**Bos taurus CUL5 (Cullin-5)**

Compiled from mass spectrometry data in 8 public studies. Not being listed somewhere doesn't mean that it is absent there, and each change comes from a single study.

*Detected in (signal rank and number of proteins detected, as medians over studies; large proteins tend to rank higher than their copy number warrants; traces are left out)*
- skeletal muscle: rank 350 of 940 (1 study)
- arcuate nucleus: rank 820 of 4300 (1 study)
- kidney: rank 1400 of 5200 (1 study)
- submandibular gland: rank 1200 of 3100 (1 study)
- anterior pituitary: rank 1800 of 3800 (1 study)
- granulosa cells: rank 2400 of 4100 (1 study)
- testis: rank 2900 of 4400 (1 study)
- myoblasts: rank 3100 of 4800 (1 study)